## Sus scrofa KIF5B (Kinesin-like protein)

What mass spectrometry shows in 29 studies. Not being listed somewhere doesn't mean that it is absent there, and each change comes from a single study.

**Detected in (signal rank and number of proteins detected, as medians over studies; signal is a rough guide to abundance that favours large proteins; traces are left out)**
• anterior pituitary cells  #160 of 6400 (1 study)
• endometrium  #230 of 5100 (1 study)
• pituitary gland  #380 of 6400 (1 study)
• IPEC-J2 cells (Sus scrofa with Salmonella enterica)  #290 of 2100 (1 study)
• left ventricle  #480 of 5000 (1 study)
• pancreatic ductal organoids  #630 of 8300 (1 study)
• right ventricle  #500 of 5000 (1 study)
• left atrium  #520 of 5200 (1 study)
• IPEC-J2 cells  #340 of 2000 (1 study)
• right atrium  #590 of 5200 (1 study)
• granulosa cells  #520 of 3700 (2 studies, 110 to 930)
• artery  #440 of 2100 (1 study)
• lung lower lobe  #630 of 3200 (1 study)
• duodenum  #680 of 3500 (1 study)
• lung upper lobe  #630 of 2900 (1 study)
• lung  #630 of 2800 (2 studies, 130 to 1100)
• jejunum  #710 of 3500 (1 study)
• lung  #820 of 4200 (2 studies, 540 to 1100)
• peripheral blood mononuclear cells  #720 of 2800 (1 study)
• caudate nucleus  #980 of 5100 (1 study)
• jejunum  #510 of 1300 (1 study)
• jejunum (Sus scrofa domesticus with Porcine epidemic diarrhea virus)  #500 of 1300 (1 study)
• cecum  #850 of 3500 (1 study)
• kidney  #830 of 3300 (1 study)
• proximal colon  #860 of 3500 (1 study)
• cerebral cortex  #1000 of 4600 (1 study)
• ileum  #970 of 3300 (1 study)
• stomach pylorus  #930 of 3000 (1 study)
• pancreas  #1400 of 6500 (2 studies, 990 to 1700)
• airway leukocytes  #840 of 2400 (1 study)
• heart  #660 of 1400 (1 study)
• longissimus dorsi muscle  #1300 of 5100 (1 study)
• distal colon  #1200 of 3200 (1 study)
• heart left ventricle  #1000 of 2400 (2 studies, 620 to 1400)
• liver  #1700 of 5600 (1 study)
• vocal fold  #900 of 1600 (1 study)
• breast  #1100 of 2200 (1 study)
• skeletal muscle  #1400 of 3000 (1 study)
• fermented sausage (Sus scrofa with Lactococcus lactis)  #1100 of 1900 (1 study)
• stomach fundus  #1400 of 2400 (1 study)

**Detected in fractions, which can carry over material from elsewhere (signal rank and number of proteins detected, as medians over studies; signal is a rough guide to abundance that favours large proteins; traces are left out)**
• artery, decellularized extracellular matrix  #480 of 2400 (1 study)